== MOQ_008090 – Epsilon tubulin, putative, Trypanosoma cruzi ==

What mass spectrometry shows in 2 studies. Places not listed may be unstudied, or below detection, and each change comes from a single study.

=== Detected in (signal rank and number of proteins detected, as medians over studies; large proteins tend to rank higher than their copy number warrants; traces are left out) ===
cultured cells: no. 26 of 1900 (1 study)
cultured cells (Trypanosoma cruzi with Rattus norvegicus): no. 68 of 3100 (1 study)
cultured cells: no. 82 of 2600 (2 studies, 17 to 150)

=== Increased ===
Trypanosoma cruzi Sylvio X10 metacyclic trypomastigotes purified from culture vs Trypanosoma cruzi Sylvio X10 epimastigotes from axenic culture | metacyclic trypomastigotes vs epimastigotes | 1.9× (n=4)
Trypanosoma cruzi Sylvio X10 amastigotes purified from infected H9-C2 cardiomyocyte cultures vs Trypanosoma cruzi Sylvio X10 epimastigotes from axenic culture | amastigotes vs epimastigotes | 1.6× (n=4)
Trypanosoma cruzi Sylvio X10 cell culture-derived trypomastigotes from infected H9-C2 cardiomyocyte cultures vs Trypanosoma cruzi Sylvio X10 epimastigotes from axenic culture | cell-derived trypomastigotes vs epimastigotes | 1.4× (n=4)